CID12 – Polyadenylate-binding protein-interacting protein 12, Arabidopsis thaliana [Q9S7N9]

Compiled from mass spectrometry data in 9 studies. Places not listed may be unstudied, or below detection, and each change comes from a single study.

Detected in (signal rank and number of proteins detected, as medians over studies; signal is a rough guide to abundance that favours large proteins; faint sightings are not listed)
- leaf: rank 2100 of 4300 (1 study)
- whole plant: rank 3400 of 10000 (1 study)
- root: rank 2800 of 6200 (2 studies, 2100 to 3400)
- mature pollen: rank 2400 of 3700 (1 study)
- seed: rank 4000 of 7800 (1 study)
- seedling: rank 3800 of 6100 (1 study)

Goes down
- seeds of Arabidopsis thaliana accession Cvi-0 vs seeds of Arabidopsis thaliana accession Col-0; Cvi-0 vs Col-0, imbibed seeds, polysomal fraction: 3.2× (n=3)

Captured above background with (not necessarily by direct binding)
- pull-downs with beads from nucleoplasmic protein extract of Arabidopsis thaliana; AtGRP7 RNA-bait pull-down vs empty beads: 3.1× (n=4)